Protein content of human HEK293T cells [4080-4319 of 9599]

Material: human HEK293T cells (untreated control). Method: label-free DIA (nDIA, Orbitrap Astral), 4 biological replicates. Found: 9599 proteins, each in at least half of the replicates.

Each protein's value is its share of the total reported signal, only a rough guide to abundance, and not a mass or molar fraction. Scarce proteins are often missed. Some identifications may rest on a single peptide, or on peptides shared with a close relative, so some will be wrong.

Cip1-interacting zinc finger protein (CIZ1): 27 ppm; Splicing factor, arginine/serine-rich 19 (SCAF1): 27 ppm; Serine/Arginine-related protein 53 (RSRC1): 27 ppm; Biorientation of chromosomes in cell division protein 1-like 1 (BOD1L1): 27 ppm; Protein YIPF3 (YIPF3): 26 ppm; NAD-dependent protein deacetylase sirtuin-2 (SIRT2): 26 ppm; Coiled-coil domain-containing protein 25 (CCDC25): 26 ppm; Integrin alpha-6 (ITGA6): 26 ppm; Dynamin-1 (DNM1): 26 ppm; Integrin beta-5 (ITGB5): 26 ppm; Unconventional myosin-Id (MYO1D): 26 ppm; Collagen alpha-1(VI) chain (COL6A1): 26 ppm; Delta-aminolevulinic acid dehydratase (ALAD): 26 ppm; DnaJ homolog subfamily B member 12 (DNAJB12): 26 ppm; Short coiled-coil protein (SCOC): 26 ppm; Atlastin-2 (ATL2): 26 ppm; Box C/D snoRNA protein 1 (ZNHIT6): 26 ppm; Pseudouridine-5'-phosphatase (PUDP): 26 ppm; Oxysterol-binding protein-related protein 8 (OSBPL8): 26 ppm; Beta-adrenergic receptor kinase 1 (GRK2): 26 ppm.
Ferrochelatase, mitochondrial (FECH): 26 ppm; Zinc finger protein RFP (TRIM27): 26 ppm; Amyloid beta precursor protein binding family B member 1 (APBB1): 26 ppm; DNA dC->dU-editing enzyme APOBEC-3F (APOBEC3F): 26 ppm; Autophagy protein 5 (ATG5): 26 ppm; Ubiquitin-associated domain-containing protein 2 (UBAC2): 26 ppm; Transmembrane protein 230 (TMEM230): 26 ppm; Abscission/NoCut checkpoint regulator (ZFYVE19): 26 ppm; UPF0696 protein C11orf68 (C11orf68): 26 ppm; Diphthine methyl ester synthase (DPH5): 26 ppm; Iron-sulfur cluster co-chaperone protein HscB (HSCB): 26 ppm; Activating transcription factor 7-interacting protein 1 (ATF7IP): 26 ppm; Probable ATP-dependent RNA helicase DDX28 (DDX28): 26 ppm; MAX gene-associated protein (MGA): 26 ppm; Nuclear exosome regulator NRDE2 (NRDE2): 26 ppm; Protein FAM107B (FAM107B): 26 ppm; Ras-related protein Rab-27A (RAB27A): 26 ppm; Speriolin-like protein (SPATC1L): 26 ppm; Peptide-N(4)-(N-acetyl-beta-glucosaminyl)asparagine amidase (NGLY1): 26 ppm; Protein Hook homolog 3 (HOOK3): 26 ppm.
[Pyruvate dehydrogenase (acetyl-transferring)] kinase isozyme 3, mitochondrial (PDK3): 26 ppm; Dol-P-Man:Man(5)GlcNAc(2)-PP-Dol alpha-1,3-mannosyltransferase (ALG3): 26 ppm; Formin-binding protein 4 (FNBP4): 26 ppm; Thioredoxin-like protein 4A (TXNL4A): 26 ppm; Protein GOLM2 (GOLM2): 26 ppm; E3 ubiquitin-protein ligase SHPRH (SHPRH): 26 ppm; mRNA-decapping enzyme 1A (DCP1A): 26 ppm; Tetratricopeptide repeat protein 38 (TTC38): 26 ppm; Guided entry of tail-anchored proteins factor 1 (GET1): 26 ppm; Transcriptional regulator protein Pur-beta (PURB): 26 ppm; E3 ubiquitin-protein ligase HECTD3 (HECTD3): 26 ppm; Clusterin (CLU): 26 ppm; SAGA-associated factor 29 (SGF29): 26 ppm; Glycosyltransferase 8 domain-containing protein 1 (GLT8D1): 26 ppm; Kinetochore protein Nuf2 (NUF2): 26 ppm; Protein zwilch homolog (ZWILCH): 26 ppm; E3 ubiquitin-protein ligase PPP1R11 (PPP1R11): 26 ppm; Integrator complex subunit 1 (INTS1): 26 ppm; A-kinase anchor protein 13 (AKAP13): 26 ppm; Putative protein FAM10A5 (ST13P5): 26 ppm.
Histone-lysine N-methyltransferase EHMT1 (EHMT1): 26 ppm; Evolutionarily conserved signaling intermediate in Toll pathway, mitochondrial (ECSIT): 26 ppm; Dachshund homolog 1 (DACH1): 26 ppm; 5'(3')-deoxyribonucleotidase, cytosolic type (NT5C): 26 ppm; p53 and DNA damage-regulated protein 1 (PDRG1): 26 ppm; M-phase phosphoprotein 6 (MPHOSPH6): 26 ppm; E3 SUMO-protein ligase CBX4 (CBX4): 26 ppm; Paralemmin-1 (PALM): 26 ppm; F-box only protein 7 (FBXO7): 26 ppm; Rab5 GDP/GTP exchange factor (RABGEF1): 26 ppm; Transcription factor Dp-1 (TFDP1): 26 ppm; Low density lipoprotein receptor adapter protein 1 (LDLRAP1): 26 ppm; Caspase-8 (CASP8): 26 ppm; Spastin (SPAST): 26 ppm; tRNA (cytosine(72)-C(5))-methyltransferase NSUN6 (NSUN6): 26 ppm; Polyhomeotic-like protein 3 (PHC3): 26 ppm; Transcription elongation factor A protein-like 4 (TCEAL4): 26 ppm; Serine/threonine-protein kinase PAK 4 (PAK4): 26 ppm; Polycomb protein SUZ12 (SUZ12): 26 ppm; Nuclear distribution protein nudE homolog 1 (NDE1): 26 ppm.
Major facilitator superfamily domain-containing protein 10 (MFSD10): 26 ppm; STEAP1 protein (STEAP1): 26 ppm; Gamma-interferon-inducible lysosomal thiol reductase (IFI30): 26 ppm; Protein transport protein Sec24A (SEC24A): 26 ppm; PDZ domain-containing protein 8 (PDZD8): 26 ppm; Anaphase-promoting complex subunit 5 (ANAPC5): 26 ppm; Splicing factor ESS-2 homolog (ESS2): 26 ppm; Tubulin alpha chain-like 3 (TUBAL3): 26 ppm; Solute carrier family 12 member 9 (SLC12A9): 26 ppm; AP-1 complex subunit gamma-like 2 (AP1G2): 26 ppm; RCC1-like G exchanging factor-like protein (RCC1L): 26 ppm; Mediator of RNA polymerase II transcription subunit 27 (MED27): 26 ppm; Beta-glucuronidase (GUSB): 26 ppm; TBC1 domain family member 4 (TBC1D4): 26 ppm; Cytosolic Fe-S cluster assembly factor NUBP1 (NUBP1): 26 ppm; B-cell lymphoma/leukemia 10 (BCL10): 26 ppm; AN1-type zinc finger protein 2B (ZFAND2B): 26 ppm; Nuclear factor 1 C-type (NFIC): 26 ppm; Sortilin (SORT1): 26 ppm; Myelin protein zero-like protein 1 (MPZL1): 25 ppm.
Serine/threonine-protein kinase MRCK alpha (CDC42BPA): 25 ppm; Germinal-center associated nuclear protein (MCM3AP): 25 ppm; Liprin-beta-2 (PPFIBP2): 25 ppm; RecQ-mediated genome instability protein 2 (RMI2): 25 ppm; Refilin-B (RFLNB): 25 ppm; MOB kinase activator 2 (MOB2): 25 ppm; Vitamin K-dependent gamma-carboxylase (GGCX): 25 ppm; Tyrosine-protein kinase JAK2 (JAK2): 25 ppm; Guanosine-3',5'-bis(diphosphate) 3'-pyrophosphohydrolase MESH1 (HDDC3): 25 ppm; Histone-lysine N-methyltransferase 2A (KMT2A): 25 ppm; Ribonuclease P protein subunit p20 (POP7): 25 ppm; Histone-lysine N-methyltransferase SETD1A (SETD1A): 25 ppm; Pro-cathepsin H (CTSH): 25 ppm; Methionine-R-sulfoxide reductase B2, mitochondrial (MSRB2): 25 ppm; Gem-associated protein 7 (GEMIN7): 25 ppm; Protein virilizer homolog (VIRMA): 25 ppm; Isoamyl acetate-hydrolyzing esterase 1 homolog (IAH1): 25 ppm; Nucleolar MIF4G domain-containing protein 1 (NOM1): 25 ppm; Protein CREG1 (CREG1): 25 ppm; Plexin-A1 (PLXNA1): 25 ppm.
Centrosomal protein of 290 kDa (CEP290): 25 ppm; Kelch domain-containing protein 4 (KLHDC4): 25 ppm; Protein argonaute-2 (AGO2): 25 ppm; WASH complex subunit 2A (WASHC2A): 25 ppm; Ubiquinone biosynthesis protein COQ9, mitochondrial (COQ9): 25 ppm; Prolow-density lipoprotein receptor-related protein 1 (LRP1): 25 ppm; E3 ubiquitin-protein ligase RNF25 (RNF25): 25 ppm; SEC14-like protein 2 (SEC14L2): 25 ppm; Pleckstrin homology domain-containing family A member 1 (PLEKHA1): 25 ppm; Fibronectin (FN1): 25 ppm; Endonuclease G, mitochondrial (ENDOG): 25 ppm; ER membrane protein complex subunit 6 (EMC6): 25 ppm; Transmembrane protein 201 (TMEM201): 25 ppm; Late secretory pathway protein AVL9 homolog (AVL9): 25 ppm; Glutathione S-transferase C-terminal domain-containing protein (GSTCD): 25 ppm; 5'-AMP-activated protein kinase catalytic subunit alpha-2 (PRKAA2): 25 ppm; Zinc transporter ZIP10 (SLC39A10): 25 ppm; Prostaglandin reductase 3 (PTGR3): 25 ppm; Beta-1,3-galactosyltransferase 6 (B3GALT6): 25 ppm; Alpha-1,3-mannosyl-glycoprotein 2-beta-N-acetylglucosaminyltransferase (MGAT1): 25 ppm.
Protein YIPF6 (YIPF6): 25 ppm; Nuclear factor 1 A-type (NFIA): 25 ppm; Beta-arrestin-2 (ARRB2): 25 ppm; Prolyl 3-hydroxylase 3 (P3H3): 25 ppm; Xyloside xylosyltransferase 1 (XXYLT1): 25 ppm; Neural cell adhesion molecule 1 (NCAM1): 25 ppm; 2-(3-amino-3-carboxypropyl)histidine synthase subunit 2 (DPH2): 25 ppm; Protein disulfide isomerase CRELD1 (CRELD1): 25 ppm; Anion exchange protein 2 (SLC4A2): 25 ppm; Diphosphoinositol polyphosphate phosphohydrolase NUDT4B (NUDT4B): 25 ppm; Dihydroorotate dehydrogenase (quinone), mitochondrial (DHODH): 25 ppm; THAP domain-containing protein 11 (THAP11): 25 ppm; Tyrosyl-DNA phosphodiesterase 1 (TDP1): 25 ppm; Histone-lysine N-methyltransferase NSD2 (NSD2): 25 ppm; Tetratricopeptide repeat protein 39C (TTC39C): 25 ppm; Phosphatidylinositol-3,5-bisphosphate 3-phosphatase MTMR2 (MTMR2): 25 ppm; Threonine synthase-like 1 (THNSL1): 25 ppm; Reticulon-1 (RTN1): 25 ppm; Lysosomal alpha-mannosidase (MAN2B1): 25 ppm; Nuclear respiratory factor 1 (NRF1): 25 ppm.
Histone acetyltransferase KAT8 (KAT8): 25 ppm; Cytochrome c oxidase assembly factor 4 homolog, mitochondrial (COA4): 25 ppm; Ubiquitin-conjugating enzyme E2 E2 (UBE2E2): 25 ppm; Amyloid-beta precursor protein (APP): 25 ppm; Histone chaperone ASF1B (ASF1B): 25 ppm; Activity-dependent neuroprotector homeobox protein 2 (ADNP2): 25 ppm; Synergin gamma (SYNRG): 25 ppm; Amine oxidase [flavin-containing] A (MAOA): 25 ppm; MYND-type zinc finger-containing chromatin reader ZMYND8 (ZMYND8): 25 ppm; Protein SCAF11 (SCAF11): 25 ppm; Bromodomain-containing protein 3 (BRD3): 25 ppm; RAC-alpha serine/threonine-protein kinase (AKT1): 25 ppm; Rab GTPase-activating protein 1 (RABGAP1): 25 ppm; Endoplasmic reticulum lectin 1 (ERLEC1): 25 ppm; GEL complex subunit OPTI (RAB5IF): 25 ppm; Histone-lysine N-methyltransferase SETDB1 (SETDB1): 25 ppm; Signal transducer and activator of transcription 5B (STAT5B): 25 ppm; Trans-3-hydroxy-L-proline dehydratase (L3HYPDH): 25 ppm; Ras-related protein Rab-12 (RAB12): 25 ppm; Leucine zipper protein 1 (LUZP1): 25 ppm.
Unconventional myosin-XVIIIa (MYO18A): 25 ppm; Dedicator of cytokinesis protein 6 (DOCK6): 24 ppm; Lipoma-preferred partner (LPP): 24 ppm; RWD domain-containing protein 4 (RWDD4): 24 ppm; Putative RNA polymerase II subunit B1 CTD phosphatase RPAP2 (RPAP2): 24 ppm; Pleckstrin homology domain-containing family F member 2 (PLEKHF2): 24 ppm; Adenosylhomocysteinase 3 (AHCYL2): 24 ppm; Mitogen-activated protein kinase kinase kinase 4 (MAP3K4): 24 ppm; Coiled-coil domain-containing protein 50 (CCDC50): 24 ppm; Ran-binding protein 9 (RANBP9): 24 ppm; Epsin-2 (EPN2): 24 ppm; Zinc finger protein 629 (ZNF629): 24 ppm; Protein archease (ZBTB8OS): 24 ppm; SUN domain-containing protein 2 (SUN2): 24 ppm; ELAV-like protein 2 (ELAVL2): 24 ppm; Vacuolar protein sorting-associated protein 33B (VPS33B): 24 ppm; ADP-ribosylation factor-binding protein GGA3 (GGA3): 24 ppm; Zinc finger and BTB domain-containing protein 10 (ZBTB10): 24 ppm; Gigaxonin (GAN): 24 ppm; Dynein light chain Tctex-type 1 (DYNLT1): 24 ppm.
Acyl-CoA-binding domain-containing protein 6 (ACBD6): 24 ppm; Rho GTPase-activating protein 5 (ARHGAP5): 24 ppm; Janus kinase and microtubule-interacting protein 1 (JAKMIP1): 24 ppm; Mediator of RNA polymerase II transcription subunit 25 (MED25): 24 ppm; Dystrophin (DMD): 24 ppm; Probable thioesterase PNKD (PNKD): 24 ppm; HEAT repeat-containing protein 6 (HEATR6): 24 ppm; Choline-phosphate cytidylyltransferase A (PCYT1A): 24 ppm; PHD and RING finger domain-containing protein 1 (PHRF1): 24 ppm; Complex I assembly factor TIMMDC1, mitochondrial (TIMMDC1): 24 ppm; Pseudouridylate synthase PUS7L (PUS7L): 24 ppm; Nischarin (NISCH): 24 ppm; Cytosolic iron-sulfur assembly component 2A (CIAO2A): 24 ppm; Bifunctional polynucleotide phosphatase/kinase (PNKP): 24 ppm; Integrator complex subunit 8 (INTS8): 24 ppm; Multidrug resistance-associated protein 1 (ABCC1): 24 ppm; ATP synthase subunit s, mitochondrial (DMAC2L): 24 ppm; DNA topoisomerase 3-beta-1 (TOP3B): 24 ppm; SUN domain-containing protein 1 (SUN1): 24 ppm; Wolframin (WFS1): 24 ppm.
Protein jagunal homolog 1 (JAGN1): 24 ppm; Protein KRI1 homolog (KRI1): 24 ppm; Ubiquitin thioesterase otulin (OTULIN): 24 ppm; ATP-dependent RNA helicase DDX55 (DDX55): 24 ppm; Fibronectin type-III domain-containing protein 3A (FNDC3A): 24 ppm; Protein FAM83H (FAM83H): 24 ppm; Ras GTPase-activating protein 1 (RASA1): 24 ppm; Serine/threonine-protein kinase A-Raf (ARAF): 24 ppm; Vesicle transport through interaction with t-SNAREs homolog 1B (VTI1B): 24 ppm; 5'-AMP-activated protein kinase subunit gamma-2 (PRKAG2): 24 ppm; Bifunctional 3'-phosphoadenosine 5'-phosphosulfate synthase 2 (PAPSS2): 24 ppm; Echinoderm microtubule-associated protein-like 2 (EML2): 24 ppm; Vacuolar protein sorting-associated protein 53 homolog (VPS53): 24 ppm; Sorting nexin-8 (SNX8): 24 ppm; Tyrosine-protein kinase receptor UFO (AXL): 24 ppm; Ubiquitin carboxyl-terminal hydrolase 3 (USP3): 24 ppm; Serine/threonine-protein kinase 4 (STK4): 24 ppm; Ral GTPase-activating protein subunit beta (RALGAPB): 24 ppm; Integrator complex subunit 14 (INTS14): 24 ppm; Ribosome-releasing factor 2, mitochondrial (GFM2): 24 ppm.